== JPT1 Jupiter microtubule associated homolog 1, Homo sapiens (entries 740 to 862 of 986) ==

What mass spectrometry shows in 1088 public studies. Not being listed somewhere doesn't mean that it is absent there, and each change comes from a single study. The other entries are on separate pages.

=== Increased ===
* invasive carcinoma vs FOXJ1-negative epithelium [laser-microdissected epithelial cells from human fallopian tube lesions and high-grade serous carcinoma]: 2-fold (n=6)
* 5 µM FRB56 vs untreated [patient-derived GNS166 glioma stem cells cultured as adherent neural stem cell cultures]: 2-fold (n=4)
* HNF4A DNA-binding domain deletion vs wild type, at day 9 [hepatic progenitor cells (day 9 of differentiation) derived from human embryonic stem cells]: 1.6-fold (n=4)
* HNF4A DNA-binding domain deletion vs wild type, at day 16 [immature hepatocytes (day 16 of differentiation) derived from human embryonic stem cells]: 1.8-fold (n=4)
* serum-free substitute vs fetal bovine serum at seeding, 2 weeks culture [3D spheroids of primary human hepatocytes]: 1.6-fold (n=4)
* differentiation time point 10 vs time point 1 [human iPSC-derived NGN2-induced glutamatergic neurons]: 2.5-fold (n=2)
* day 8 vs day 0 of neuronal differentiation [H9 human embryonic stem cells differentiating into induced neurons by NGN2 induction]: 1.4-fold (n=2)
* day 10 vs day 0 of neuronal differentiation [H9 human embryonic stem cells differentiating into induced neurons by NGN2 induction]: 1.3-fold (n=2)
* day 12 vs day 0 of neuronal differentiation [H9 human embryonic stem cells differentiating into induced neurons by NGN2 induction]: 1.7-fold (n=2)
* 9 days of differentiation vs undifferentiated iPSCs [human iPSC-derived NGN2-induced glial-free excitatory neurons (igNeurons) differentiated from iPSCs]: 2.3-fold (n=3)
* day 40 neurons vs undifferentiated iPSCs [human iPSC-derived NGN2-induced glial-free excitatory neurons (igNeurons) differentiated from iPSCs]: 2-fold (n=3)
* day 7 of neuronal induction vs undifferentiated iPSCs [human iPSC-derived cells carrying doxycycline-inducible NGN2, cultured feeder-free]: 1.5-fold (n=3)
* lesional vs non-lesional skin of psoriasis patients [laser-microdissected inner epidermis (excluding stratum corneum) of human skin biopsies]: 1.6-fold (n=8)
* lesional psoriasis skin vs healthy control skin [laser-microdissected inner epidermis (excluding stratum corneum) of human skin biopsies]: 1.6-fold (n=8)
* passage 0 vs day 17 of differentiation [human induced pluripotent stem cells differentiated into keratinocytes in culture]: 2.7-fold (n=5)
* pitavastatin plus GGPP vs pitavastatin alone, in BRAF-inhibitor resistant cells [human K029A melanoma cells]: 1.9-fold (n=3)
* ATP6V1E1 knockdown vs non-targeting control [lysosomes isolated by Lyso-IP from human K562 CRISPRi cells (total lysosomal extract)]: 1.9-fold (n=3)
* day 34 vs day 22 of differentiation [kidney organoids differentiated from human induced pluripotent stem cells]: 1.8-fold (n=3)
* differentiation day 3 (72 h) vs proliferating myoblasts (day -1) [immortalized human KM155C25 skeletal muscle satellite cells]: 1.6-fold (n=3)
* differentiation day 4 (96 h) vs proliferating myoblasts (day -1) [immortalized human KM155C25 skeletal muscle satellite cells]: 1.8-fold (n=3)
* hepatocellular carcinoma tumor vs adjacent non-tumor tissue [liver tissue from patients with hepatocellular carcinoma]: 1.6-fold (n=124)
* day 15 of differentiation vs day 0, wild type [human LUHMES cells differentiated towards neurons in culture]: 2.1-fold (n=3)
* lung adenocarcinoma vs matched adjacent normal lung [surgically resected lung tissue from lung adenocarcinoma patients]: 3.6-fold (n=22)
* lung tumor vs normal tumor-adjacent tissue [lung tissue of non-small cell lung cancer patients]: 2-fold (n=25)
* hypoxia (1% O2) vs normoxia [mitochondria isolated from human MCF-7 cells]: 5.4-fold
* MDA-MB-231 triple-negative breast cancer cells vs non-tumorigenic MCF-10A cells [human MDA-MB-231 breast cancer cells vs human MCF-10A breast epithelial cells]: 1.9-fold (n=9)
* formalin-fixed paraffin-embedded vs fresh frozen preservation [WHO grade I meningioma tumour tissue from patients]: 1.7-fold (n=8)
* IGF1 supplementation vs none, day 5 of differentiation [primary human myotubes differentiated in culture from skeletal muscle myoblasts in serum-free medium]: 3.1-fold (n=4)
* IGF1 supplementation vs none, day 8 of differentiation [primary human myotubes differentiated in culture from skeletal muscle myoblasts in serum-free medium]: 2.3-fold (n=4)
* neural progenitor cells vs pluripotent stem cells [neural progenitor cells differentiated from human induced pluripotent stem cells vs human induced pluripotent stem cells]: 3.1-fold (n=6)
* pancreatic ductal adenocarcinoma vs normal [formalin-fixed paraffin-embedded pancreas tissue from people]: quantified only in ductal adenocarcinoma (n=9)
* palbociclib alone (enlarged) vs palbociclib plus Torin1 for 6 days [human RPE1 cells arrested in G1 with palbociclib]: 1.3-fold (n=3)
* enlarged cells vs contact-inhibited cells, both in palbociclib for 6 days [human RPE1 cells arrested in G1 with palbociclib]: 1.6-fold (n=3)
* lapatinib plus human serum vs lapatinib alone [human SK-BR-3 breast cancer cells]: 1.5-fold (n=2)
* MZ1-resistant vs parental [human SUM159 breast cancer cells]: 1.5-fold (n=4)
* temozolomide for 21 days vs untreated [human U251 glioblastoma cells under continuous temozolomide treatment]: 2.5-fold (n=5)

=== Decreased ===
* 6 Gy irradiation (48 h) vs untreated, in PBRM1 knockout cells [human 1BR3-hTERT immortalized fibroblasts]: 1.7-fold (n=2)
* 22Rv1 prostate cancer cells vs benign RWPE-1 cells, both in MEM [human 22Rv1 prostate cancer cells vs human RWPE-1 benign prostate epithelial cells]: 2.3-fold (n=3)
* actinomycin D + nutlin-3a vs untreated [human A549 lung carcinoma cells (lysate)]: 2.7-fold (n=3)
* bleomycin (60 ug/mL, 72 h) vs DMSO control [human A549 lung adenocarcinoma cells]: 1.6-fold (n=5)
* triciribine (6 h) vs DMSO (6 h) [human ALL-SIL T-cell acute lymphoblastic leukemia cells]: 1.3-fold (n=4)
* cortical organoids (BrainPhys medium) vs undifferentiated iPSCs [10-week cortical organoids differentiated from human induced pluripotent stem cells vs human induced pluripotent stem cells (UCLiOO017-A-1 line)]: 2.5-fold (n=3)
* covalent PIN1 inhibitor CL41 vs DMSO [cultured human cells]: 1.6-fold (n=2)
* FBL knockdown vs scrambled control, 96 h [cultured human cells]: 1.5-fold (n=3)
* conversion into adipocyte-like cells vs non-converted fibroblasts [normal human dermal fibroblasts cultured in vitro]: 3.1-fold (n=6)
* embryoid body differentiation vs undifferentiated stem cells [embryoid bodies differentiated from human H9 embryonic stem cells vs human H9 embryonic stem cells]: 1.3-fold (n=3)
* embryoid body differentiation vs undifferentiated stem cells [embryoid bodies differentiated from human HS980 embryonic stem cells vs human HS980 embryonic stem cells]: 1.7-fold (n=3)
* HSV-1 infection 72 h vs 0 h [human gingival fibroblasts cultured in vitro]: 1.9-fold (n=3)
* YRDC knockdown vs control knockdown, both in high threonine medium [human GSC456 glioblastoma stem cells]: 1.6-fold (n=4)
* IFNα2a vs untreated, in USP18 knockout [human HAP1 cells]: 1.5-fold (n=3)
* gefitinib-resistant HCC827/GR vs parental HCC827 [human HCC827 lung adenocarcinoma cells]: 1.6-fold (n=3)
* ATP5MG-tFT expression vs no fusion protein [human HEK293 Flp-In T-REx cells]: 1.7-fold (n=4)
* BI03058451 (1 µM, 24 h) vs DMSO [human HEK293 cells]: 1.5-fold (n=3)
* CC-885 (1 µM, 24 h) vs DMSO [human HEK293 cells]: 1.4-fold (n=3)
* hypoxia (1% O2, 1 week) vs normoxia (21% O2) [human HEK293 wild-type cells]: 1.7-fold (n=3)
* doxycycline-induced SPG7 E409Q vs uninduced (DMSO) [human HEK cells with inducible His-tagged SPG7]: 1.5-fold (n=5)
* MG132 vs DMSO in complete medium [human HEK293T cells]: 1.6-fold (n=4)
* MG132 vs DMSO in cysteine-free medium [human HEK293T cells]: 1.5-fold (n=4)
* day 11 vs day 7 of culture [human hematopoietic stem cells cultured ex vivo]: 2.2-fold (n=4)
* day 12 of hepatogenic differentiation vs day 0 undifferentiated [human induced pluripotent stem cells undergoing hepatogenic differentiation]: 6-fold (n=4)
* Torin2 (24 h) vs DMSO [human HMC3 microglial cells]: 2.3-fold (n=3)
* PHD2 and GSTP1 double knockout vs control [human HT29 colorectal cancer cells]: 2.1-fold (n=3)
* ionizing radiation-induced senescence vs proliferating cells [human hTERT RPE-1 retinal pigment epithelial cells]: 1.5-fold (n=4)
* dengue virus 2 infection vs mock, in empty-vector control cells [human Huh7.5 hepatoma cells transduced with lentivirus]: 2.6-fold (n=5)
* day 7 vs day 0 of differentiation [human imBMEP-A immortalized bone marrow erythroid progenitor cells]: 8.1-fold (n=8)
* replicative senescent vs proliferative [NP-40-soluble fraction of human IMR90 lung fibroblasts]: 1.6-fold (n=4)
* replicative senescent vs proliferative, both ATP-supplemented [NP-40-soluble fraction of human IMR90 lung fibroblasts]: 1.6-fold (n=4)
* serum starvation (0.01% FBS, 1 day) vs complete medium [proliferative early-passage human IMR90 lung fibroblasts]: 2.7-fold (n=3)
* hydrogen peroxide (2 h, lysed 24 h later) vs untreated [proliferative early-passage human IMR90 lung fibroblasts]: 2.2-fold (n=3)
* induced hepatocytes vs iPSCs, both control [induced hepatocytes differentiated from human iPSCs in culture vs human induced pluripotent stem cells]: 3.1-fold (n=5)
* FAM134A/B/C triple knockout vs wild type [day-12 induced neurons derived from human H9 embryonic stem cells]: 1.9-fold (n=3)
* FAM134A/B/C and TEX264 quadruple knockout vs wild type [day-12 induced neurons derived from human H9 embryonic stem cells]: 1.8-fold (n=3)
* FAM134A/B/C, TEX264 and CCPG1 quintuple knockout vs wild type [day-12 induced neurons derived from human H9 embryonic stem cells]: 2.1-fold (n=3)
* iPSC 201B7 vs parental dermal fibroblasts [human induced pluripotent stem cells 201B7 vs human dermal fibroblasts HDF1388 in culture]: 2.6-fold (n=3)
* TNFα and IL-1β stimulation (14 days) vs unstimulated [small extracellular vesicles from the supernatant of human iPSC-derived astrocytes]: 2-fold (n=5)
* day 17 of differentiation vs day 0 [human induced pluripotent stem cells differentiated into keratinocytes in culture]: 3-fold (n=5)
* H1N1 (MOI 5, 5 days) vs mock infection [human iPSC-derived (KOLF2.1J) neurons differentiated for 21 days]: 2-fold (n=3)
* HSV-1 (MOI 0.1, 5 days) vs mock infection [human iPSC-derived (KOLF2.1J) neurons differentiated for 21 days]: 3.4-fold (n=3)
* HSV-1 (MOI 1, 5 days) vs mock infection [human iPSC-derived (KOLF2.1J) neurons differentiated for 21 days]: 6.2-fold (n=3)
* PMA vs untreated, in SNORD127-inactivated cells [human K562 cells with SNORD127 gene inactivated]: 2-fold (n=3)
* PMA vs untreated, in SNORD91A-inactivated cells [human K562 cells with SNORD91A gene inactivated]: 2-fold (n=4)
* 100 nM CG-428 (2 h) vs DMSO [human KM-12 colorectal cancer cells]: 2.4-fold (n=3)
* 100 nM JWJ-378 (6 h) vs DMSO [human KM-12 colorectal cancer cells]: 3-fold (n=3)
* MALAT1 knockdown vs negative control [human LM3 hepatocellular carcinoma cells]: 1.6-fold (n=3)
* 10 nM R1881 vs ethanol vehicle [human LNCaP cells grown in charcoal-stripped serum medium]: 1.8-fold (n=3)
* ovariectomy with vehicle vs intact mice with vehicle [MM134 human lobular carcinoma cell xenograft tumours grown intraductally in mouse mammary glands]: 1.9-fold (n=5)
* co-culture with neural progenitor cells vs spheroids alone [human MCF-7 breast cancer cells FACS-sorted from 3D spheroids]: 2.4-fold (n=4)
* long-term estrogen-deprived (LTED) vs parental, both serum-starved and unstimulated [human MCF7 breast cancer cells]: 2-fold (n=3)
* long-term estrogen-deprived (LTED) cells in their own estrogen-free medium vs parental cells in normal medium [human MCF7 breast cancer cells]: 1.6-fold (n=3)
* long-term estrogen deprivation vs parental regular medium [human MCF7 breast cancer cells]: 1.8-fold (n=3)
* fixed for 24 h (1) vs fresh [single human MDA cells]: 2-fold (n=19)
* palbociclib (7 days) vs DMSO, in serum-containing medium [human MDA-MB-231 breast cancer cells]: 1.3-fold (n=2)
* TR-57 (150 nM, 48 h) vs DMSO vehicle [human MDA-MB-231 triple-negative breast cancer cells]: 6.1-fold (n=11)
* JPH203 vs untreated [human MIA PaCa-2 pancreatic cancer cells]: 1.4-fold (n=3)
* 100 nM crenolanib vs DMSO control [human MOLM-14 acute myeloid leukemia cells]: 2.1-fold (n=3)
* crenolanib plus HPI-1 combination vs DMSO control [human MOLM-14 acute myeloid leukemia cells]: 1.7-fold (n=3)
* ALKAL2 with lorlatinib vs ALKAL2 alone, 24 h [human NB1 neuroblastoma cells]: 1.5-fold (n=2)
* IFN-γ (48 h) vs no IFN-γ, both with PTP4A1 siRNA [human NCI-H1944 lung adenocarcinoma cells]: 1.4-fold (n=3)
* DOT1L inhibitor plus EZH2 inhibitor vs DMSO [human OCI-Ly8 diffuse large B cell lymphoma cells]: 1.6-fold (n=4)
* PRLX-93936 (500 nM, 10 h) vs DMSO [human PANC-1 pancreatic cancer cells]: 1.8-fold (n=3)
* 500 nM brequinar (7 days) vs DMSO [human PaTu-8902 pancreatic cancer cells]: 1.4-fold (n=3)
* 5 uM brequinar (7 days) vs DMSO [human PaTu-8902 pancreatic cancer cells]: 1.4-fold (n=3)
* day 3 vs day 0 of neuronal induction, 2D culture [human ReNcell neural stem cells differentiated into neurons]: 2.7-fold (n=2)
* day 8 vs day 0 of neuronal induction, 2D culture [human ReNcell neural stem cells differentiated into neurons]: 3.3-fold (n=2)
* day 18 vs day 0 of neuronal induction, 2D culture [human ReNcell neural stem cells differentiated into neurons]: 3.9-fold (n=2)
* day 3 vs day 0 of neuronal induction, 3D culture [human ReNcell neural stem cells differentiated into neurons]: 2.9-fold (n=2); this study has 2 more such comparisons
* RAB18 knockout vs wild type [human RPE1 cells]: 1.5-fold (n=3)
* TBC1D20 knockout vs wild type [human RPE1 cells]: 1.6-fold (n=3)
* 10 µM TBBPA vs DMSO (8 days) [in vitro differentiated human SGBS adipocytes]: 3.3-fold (n=4)
* 10 µM TCBPA vs DMSO (8 days) [in vitro differentiated human SGBS adipocytes]: 1.8-fold (n=4)
* ST8Sia2 siRNA silencing vs transfection reagent alone, both infected with T. cruzi [human SH-SY5Y neuroblastoma cells infected with Trypanosoma cruzi]: 1.5-fold (n=3)
* retinoic acid in 10% FBS for 6 days vs undifferentiated [human SH-SY5Y neuroblastoma cells]: 1.5-fold (n=3)
* retinoic acid then retinoic acid plus TPA in 10% FBS for 6 days vs undifferentiated [human SH-SY5Y neuroblastoma cells]: 1.7-fold (n=3)
* EPEC-1 TirAA infection (2 h) vs uninfected [human SNU-C5 colorectal cancer cells]: 1.4-fold (n=2)
* EZH2 inhibitor vs DMSO [human SU-DHL-6 diffuse large B cell lymphoma cells]: 1.8-fold (n=4)
* DOT1L inhibitor plus EZH2 inhibitor vs DMSO [human SU-DHL-6 diffuse large B cell lymphoma cells]: 2.3-fold (n=4)
* Semliki Forest virus infection vs mock [human THP-1 cells]: 3.4-fold (n=4)
* PMA (24 h) vs untreated, in CAPN2 knockout cells [human CAPN2-knockout THP-1 cells]: 2.1-fold (n=4)
* MVA infection with cytosine arabinoside (12 h) vs mock-infected (12 h) [PMA-differentiated human THP-1 macrophages]: 1.4-fold (n=2)
* PMA-differentiated M0 macrophages vs undifferentiated THP-1 monocytes [PMA-differentiated human THP-1 macrophages vs human THP-1 cells]: 3.5-fold (n=3)
* DON vs untreated [human U1 promonocytic cells latently infected with HIV-1]: 1.6-fold (n=3)
* DON plus prostratin vs untreated [human U1 promonocytic cells latently infected with HIV-1]: 1.5-fold (n=3)
* prostratin vs untreated [human U937 promonocytic cells]: 1.4-fold (n=3)